EMIHUDRAFT_438455 fumarate hydratase in Emiliania huxleyi [R1D0A0]

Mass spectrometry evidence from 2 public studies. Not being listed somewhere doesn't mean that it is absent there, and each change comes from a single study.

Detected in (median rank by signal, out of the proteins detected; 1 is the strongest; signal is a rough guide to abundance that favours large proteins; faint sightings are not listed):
* cultured cells  rank 620 of 2300 (2 studies, 560 to 690)

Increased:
* 100 nM HHQ vs DMSO control, in Emiliania huxleyi cultures: 1.6-fold (n=4)
* 100 ng/ml HHQ vs DMSO vehicle control, in axenic Emiliania huxleyi CCMP2090 cultures: 1.9-fold (n=4)